**Rattus norvegicus Ythdc1 (YTH domain-containing protein 1)**

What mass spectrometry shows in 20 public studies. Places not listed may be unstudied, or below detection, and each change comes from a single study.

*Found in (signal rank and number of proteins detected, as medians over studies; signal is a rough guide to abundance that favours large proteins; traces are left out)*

- R28 cells: #1400 of 4200 (1 study)
- medial prefrontal cortex: #1500 of 4500 (1 study)
- INS-1 cells: #1600 of 5000 (1 study)
- spermatids: #1600 of 4200 (1 study)
- INS-1 832/13 cells: #1500 of 3200 (1 study)
- spermatocytes: #1700 of 4300 (1 study)
- heart primordium: #2600 of 7200 (1 study)
- skeletal muscle: #2100 of 3400 (1 study)
- primitive heart tube: #3000 of 7100 (1 study)
- cultured neuronal cells: #2900 of 6300 (1 study)
- testis: #2800 of 5600 (1 study)
- Sertoli cells: #2600 of 4400 (1 study)
- atrial cardiomyocytes: #2600 of 4400 (1 study)
- INS-1E cells: #4000 of 10000 (1 study)
- hippocampus: #3400 of 6700 (2 studies, 1300 to 5500)
- bone marrow mesenchymal stromal cells: #3600 of 7300 (1 study)
- glomerulus: #3400 of 6200 (1 study)
- thymus: #2700 of 3800 (1 study)
- cerebellar white matter: #3100 of 4900 (1 study)
- NR8383 cells: #3500 of 6000 (1 study)
- cardiomyocytes: #3700 of 5500 (1 study)
- kidney tubules: #4100 of 5900 (1 study)
- heart: #4500 of 6500 (2 studies, 4400 to 4600)

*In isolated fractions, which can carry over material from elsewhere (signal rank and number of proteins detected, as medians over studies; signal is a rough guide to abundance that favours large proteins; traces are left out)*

- INS-1E cells, nucleus: #1000 of 9300 (1 study)

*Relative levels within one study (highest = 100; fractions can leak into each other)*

- skeletal muscle 100, testis 36, lung 12, kidney 10
- fractions of INS-1E cells: nucleus 100, whole 9, membranes 5, cytoplasm 2

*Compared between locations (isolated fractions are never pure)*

- Rattus norvegicus INS-1E cells | cytoplasm vs total lysate | 5.4x lower (n=3)
- Rattus norvegicus INS-1E cells | membrane fraction vs total lysate | 2.1x lower (n=3)
- Rattus norvegicus INS-1E cells | nucleus vs total lysate | 9.7x higher (n=3)
- Rattus norvegicus | leg muscle vs kidney | 11x higher (n=4)
- Rattus norvegicus | testis vs kidney | 3.7x higher (n=4)

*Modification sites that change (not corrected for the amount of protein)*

- S427 phosphorylation (Q9QY02): rat cardiac cells in an in vitro model of myocardial hypertrophy and fibrosis | myocardial hypertrophy and fibrosis model vs control | 2.2x higher (n=3)